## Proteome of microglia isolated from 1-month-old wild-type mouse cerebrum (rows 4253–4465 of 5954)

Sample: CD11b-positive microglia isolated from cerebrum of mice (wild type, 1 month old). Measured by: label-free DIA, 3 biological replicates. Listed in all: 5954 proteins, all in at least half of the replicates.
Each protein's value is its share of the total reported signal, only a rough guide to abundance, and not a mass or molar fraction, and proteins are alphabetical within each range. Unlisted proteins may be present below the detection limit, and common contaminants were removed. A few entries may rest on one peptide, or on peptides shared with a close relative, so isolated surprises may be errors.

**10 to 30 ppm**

| gene | name |
| --- | --- |
| Abcb1b | ATP-dependent translocase ABCB1 |
| Acot8 | Acyl-coenzyme A thioesterase 8 |
| Aida | Axin interactor, dorsalization-associated protein |
| Ak4 | Adenylate kinase 4, mitochondrial |
| Alg14 | UDP-N-acetylglucosamine transferase subunit ALG14 |
| Anapc1 | Anaphase-promoting complex subunit 1 |
| Ankrd46 | Ankyrin repeat domain-containing protein 46 |
| Armh3 | Armadillo-like helical domain-containing protein 3 |
| Arrdc1 | Arrestin domain-containing protein 1 |
| Asap2 | Arf-GAP with SH3 domain, ANK repeat and PH domain-containing protein 2 |
| Aspa | Aspartoacylase |
| Atp2a3 | Sarcoplasmic/endoplasmic reticulum calcium ATPase 3 |
| Atpaf1 | ATP synthase mitochondrial F1 complex assembly factor 1 |
| B4galt1 | Beta-1,4-galactosyltransferase 1 |
| Bad | Bcl2-associated agonist of cell death |
| Bloc1s6 | Biogenesis of lysosome-related organelles complex 1 subunit 6 |
| C9orf72 | Guanine nucleotide exchange factor C9orf72 homolog |
| Calhm2 | Calcium homeostasis modulator protein 2 |
| Ccdc43 | Coiled-coil domain-containing protein 43 |
| Cd151 | CD151 antigen |
| Cd300a | CMRF35-like molecule 8 |
| Cd63 | CD63 antigen |
| Chuk | Inhibitor of nuclear factor kappa-B kinase subunit alpha |
| Cib1 | Calcium and integrin-binding protein 1 |
| Clcn5 | H(+)/Cl(-) exchange transporter 5 |
| Clec7a | C-type lectin domain family 7 member A |
| Cln3 | Battenin |
| Cntnap1 | Contactin-associated protein 1 |
| Cplx1 | Complexin-1 |
| Cpne6 | Copine-6 |
| Ctr9 | RNA polymerase-associated protein CTR9 homolog |
| Diras1 | GTP-binding protein Di-Ras1 |
| Dmac2l | ATP synthase subunit s, mitochondrial |
| Dmap1 | DNA methyltransferase 1-associated protein 1 |
| Dock9 | Dedicator of cytokinesis protein 9 |
| Egln1 | Egl nine homolog 1 |
| Elovl5 | Very long chain fatty acid elongase 5 |
| Epn2 | Epsin-2 |
| Erf | ETS domain-containing transcription factor ERF |
| Evi5 | Ecotropic viral integration site 5 protein |
| Fam3a | Protein FAM3A |
| Fhl1 | Four and a half LIM domains protein 1 |
| Flot1 | Flotillin-1 |
| Fuom | Fucose mutarotase |
| Get4 | Golgi to ER traffic protein 4 homolog |
| Gga3 | ADP-ribosylation factor-binding protein GGA3 |
| Gipc1 | PDZ domain-containing protein GIPC1 |
| Gla | Alpha-galactosidase A |
| Gnat1 | Guanine nucleotide-binding protein G(t) subunit alpha-1 |
| Gnb4 | Guanine nucleotide-binding protein subunit beta-4 |
| Gng13 | Guanine nucleotide-binding protein G(I)/G(S)/G(O) subunit gamma-13 |
| Gpkow | G-patch domain and KOW motifs-containing protein |
| Gpr183 | G-protein coupled receptor 183 |
| Hmgn1 | Non-histone chromosomal protein HMG-14 |
| Hspa12a | Heat shock 70 kDa protein 12A |
| Hyal1 | Hyaluronidase-1 |
| Il18 | Interleukin-18 |
| Irag2 | Inositol 1,4,5-triphosphate receptor associated 2 |
| Irf2bp2 | Interferon regulatory factor 2-binding protein 2 |
| Josd2 | Josephin-2 |
| Kalrn | Kalirin |
| Kctd21 | BTB/POZ domain-containing protein KCTD21 |
| Khk | Ketohexokinase |
| Kif1b | Kinesin-like protein KIF1B |
| Kpna2 | Importin subunit alpha-1 |
| Kxd1 | KxDL motif-containing protein 1 |
| Lgalsl | Galectin-related protein |
| Lgsn | Lengsin |
| Mad1l1 | Mitotic spindle assembly checkpoint protein MAD1 |
| Madd | MAP kinase-activating death domain protein |
| Mapk1ip1l | MAPK-interacting and spindle-stabilizing protein-like |
| Mapk8ip3 | C-Jun-amino-terminal kinase-interacting protein 3 |
| Mau2 | MAU2 chromatid cohesion factor homolog |
| Max | Protein max |
| Mcee | Methylmalonyl-CoA epimerase, mitochondrial |
| Mef2a | Myocyte-specific enhancer factor 2A |
| Mfap1 | Microfibrillar-associated protein 1 |
| Mkln1 | Muskelin |
| Mlxipl | Carbohydrate-responsive element-binding protein |
| Mob3c | MOB kinase activator 3C |
| Morf4l1 | Mortality factor 4-like protein 1 |
| Mrps15 | Small ribosomal subunit protein uS15m |
| Mrps22 | Small ribosomal subunit protein mS22 |
| Mrps31 | Small ribosomal subunit protein mS31 |
| Msto1 | Protein misato homolog 1 |
| Mtif2 | Translation initiation factor IF-2, mitochondrial |
| Myo1g | Unconventional myosin-Ig |
| Naa20 | N-alpha-acetyltransferase 20 |
| Naa25 | N-alpha-acetyltransferase 25, NatB auxiliary subunit |
| Nbea | Neurobeachin |
| Nefh | Neurofilament heavy polypeptide |
| Nkap | NF-kappa-B-activating protein |
| Nkiras2 | NF-kappa-B inhibitor-interacting Ras-like protein 2 |
| Nrgn | Neurogranin |
| Nsun6 | tRNA (cytosine(72)-C(5))-methyltransferase NSUN6 |
| Nt5dc3 | 5'-nucleotidase domain-containing protein 3 |
| Ormdl3 | ORM1-like protein 3 |
| Parva | Alpha-parvin |
| Pcsk1n | ProSAAS |
| Pelp1 | Proline-, glutamic acid- and leucine-rich protein 1 |
| Pex19 | Peroxisomal biogenesis factor 19 |
| Pid1 | PTB-containing, cubilin and LRP1-interacting protein |
| Pik3c2a | Phosphatidylinositol 4-phosphate 3-kinase C2 domain-containing subunit alpha |
| Ppp1r10 | Serine/threonine-protein phosphatase 1 regulatory subunit 10 |
| Prss50 | Probable threonine protease PRSS50 |
| Ptdss1 | Phosphatidylserine synthase 1 |
| Q8C3W1 | Uncharacterized protein C1orf198 homolog |
| Qrich1 | Transcriptional regulator QRICH1 |
| Rab22a | Ras-related protein Rab-22A |
| Ranbp9 | Ran-binding protein 9 |
| Rftn1 | Raftlin |
| Rhoh | Rho-related GTP-binding protein RhoH |
| Riox1 | Ribosomal oxygenase 1 |
| Rit1 | GTP-binding protein Rit1 |
| Rnase4 | Ribonuclease 4 |
| Rnf130 | E3 ubiquitin-protein ligase RNF130 |
| Rnf2 | E3 ubiquitin-protein ligase RING2 |
| Rnf214 | RING finger protein 214 |
| Rogdi | Protein rogdi homolog |
| Rpap3 | RNA polymerase II-associated protein 3 |
| Rpl22l1 | Ribosomal protein eL22-like 1 |
| Rpl7l1 | Large ribosomal subunit protein uL30-like 1 |
| Rpp40 | Ribonuclease P protein subunit p40 |
| Rufy2 | RUN and FYVE domain-containing protein 2 |
| Rxrb | Retinoic acid receptor RXR-beta |
| Saal1 | Protein SAAL1 |
| Sco1 | Protein SCO1 homolog, mitochondrial |
| Scrn1 | Secernin-1 |
| Serinc1 | Serine incorporator 1 |
| Serpinh1 | Serpin H1 |
| Sez6l2 | Seizure 6-like protein 2 |
| Siglec12 | Sialic acid-binding Ig-like lectin 12 |
| Sil1 | Nucleotide exchange factor SIL1 |
| Slc2a3 | Solute carrier family 2, facilitated glucose transporter member 3 |
| Slc30a9 | Proton-coupled zinc antiporter SLC30A9, mitochondrial |
| Slc35e1 | Solute carrier family 35 member E1 |
| Slc35f6 | Solute carrier family 35 member F6 |
| Slc49a4 | Solute carrier family 49 member 4 |
| Slc4a7 | Sodium bicarbonate cotransporter 3 |
| Smg9 | Nonsense-mediated mRNA decay factor SMG9 |
| Srr | Serine racemase |
| Stx1a | Syntaxin-1A |
| Tango2 | Transport and Golgi organization 2 homolog |
| Tbc1d4 | TBC1 domain family member 4 |
| Tbcel | Tubulin-specific chaperone cofactor E-like protein |
| Terf2 | Telomeric repeat-binding factor 2 |
| Tmem115 | Transmembrane protein 115 |
| Tmem143 | Transmembrane protein 143 |
| Tmem260 | Protein O-mannosyl-transferase TMEM260 |
| Tmem50a | Transmembrane protein 50A |
| Tmem68 | DGAT1/2-independent enzyme synthesizing storage lipids |
| Tmub1 | Transmembrane and ubiquitin-like domain-containing protein 1 |
| Tox4 | TOX high mobility group box family member 4 |
| Tp53rkb | EKC/KEOPS complex subunit Tp53rkb |
| Trappc14 | Trafficking protein particle complex subunit 14 |
| Trim14 | Tripartite motif-containing protein 14 |
| Trim2 | Tripartite motif-containing protein 2 |
| Trim33 | E3 ubiquitin-protein ligase TRIM33 |
| Trio | Triple functional domain protein |
| Tsc1 | Hamartin |
| Ttr | Transthyretin |
| Ube3c | Ubiquitin-protein ligase E3C |
| Uevld | Ubiquitin-conjugating enzyme E2 variant 3 |
| Uqcc2 | Ubiquinol-cytochrome c reductase complex assembly factor 2 |
| Uros | Uroporphyrinogen-III synthase |
| Uvrag | UV radiation resistance-associated protein |
| Zdhhc20 | Palmitoyltransferase ZDHHC20 |
| Zfand1 | AN1-type zinc finger protein 1 |
| Zfr | Zinc finger RNA-binding protein |
| Znf512 | Zinc finger protein 512 |

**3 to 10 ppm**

| gene name | name |
| --- | --- |
| Abca2 | ATP-binding cassette sub-family A member 2 |
| Abcb8 | Mitochondrial potassium channel ATP-binding subunit |
| Arf3 | ADP-ribosylation factor 3 |
| Arl5a | ADP-ribosylation factor-like protein 5A |
| Bag4 | BAG family molecular chaperone regulator 4 |
| Bckdha | 2-oxoisovalerate dehydrogenase subunit alpha, mitochondrial |
| Borcs7 | BLOC-1-related complex subunit 7 |
| Calcoco1 | Calcium-binding and coiled-coil domain-containing protein 1 |
| Capn7 | Calpain-7 |
| Cd37 | Leukocyte antigen CD37 |
| Cetn2 | Centrin-2 |
| Clybl | Citramalyl-CoA lyase, mitochondrial |
| Cog7 | Conserved oligomeric Golgi complex subunit 7 |
| D3Ertd751e | UPF0462 protein C4orf33 homolog |
| Dsp | Desmoplakin |
| Erlec1 | Endoplasmic reticulum lectin 1 |
| Foxk1 | Forkhead box protein K1 |
| Gdpgp1 | GDP-D-glucose phosphorylase 1 |
| Ggct | Gamma-glutamylcyclotransferase |
| Gon7 | EKC/KEOPS complex subunit GON7 |
| Hacd2 | Very-long-chain (3R)-3-hydroxyacyl-CoA dehydratase 2 |
| Hdhd5 | Haloacid dehalogenase-like hydrolase domain-containing 5 |
| Ift22 | Intraflagellar transport protein 22 homolog |
| Khnyn | Protein KHNYN |
| Klhdc4 | Kelch domain-containing protein 4 |
| Mettl3 | N(6)-adenosine-methyltransferase catalytic subunit METTL3 |
| Mre11 | Double-strand break repair protein MRE11 |
| Mrps26 | Small ribosomal subunit protein mS26 |
| Mrps9 | Small ribosomal subunit protein uS9m |
| Mrto4 | mRNA turnover protein 4 homolog |
| Nbeal2 | Neurobeachin-like protein 2 |
| Nsmaf | Protein FAN |
| Nucks1 | Nuclear ubiquitous casein and cyclin-dependent kinase substrate 1 |
| Nudt4 | Diphosphoinositol polyphosphate phosphohydrolase 2 |
| Ranbp10 | Ran-binding protein 10 |
| S100b | Protein S100-B |
| Selenos | Selenoprotein S |
| Setd7 | Histone-lysine N-methyltransferase SETD7 |
| Sorbs2 | Sorbin and SH3 domain-containing protein 2 |
| Spryd7 | SPRY domain-containing protein 7 |
| Tbce | Tubulin-specific chaperone E |
| Trim30a | Tripartite motif-containing protein 30A |
| Xrcc6 | X-ray repair cross-complementing protein 6 |